Piperolein B

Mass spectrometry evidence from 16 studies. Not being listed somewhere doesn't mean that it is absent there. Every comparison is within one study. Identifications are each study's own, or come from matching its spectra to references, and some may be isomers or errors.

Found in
- feces (Homo sapiens) | 3 studies
- buffalo jerky (Bison bison with Piper nigrum) | 1 study
- beef jerky (Bos taurus) | 1 study
- sausage (Bos taurus with Sus scrofa) | 1 study
- stool (Homo sapiens) | 1 study
- skeletal muscle (Meleagris gallopavo) | 1 study
- leaf (Piper) | 1 study
- plant extract (Piper nigrum) | 1 study
- sewage sludge (microbial community) | 1 study
- feces (microbial community with Felis chaus) | 1 study
- salami (food fermentation metagenome) | 1 study
- cajun seasoning (food metagenome) | 1 study
- ramen seasoning (food metagenome) | 1 study
- crostini bread (food metagenome) | 1 study
- salad dressing (food metagenome) | 1 study
- prepared food (food metagenome) | 1 study
- cooked mushrooms (food metagenome) | 1 study
- Spanish rice (food metagenome) | 1 study
- food (various food source organisms) | 1 study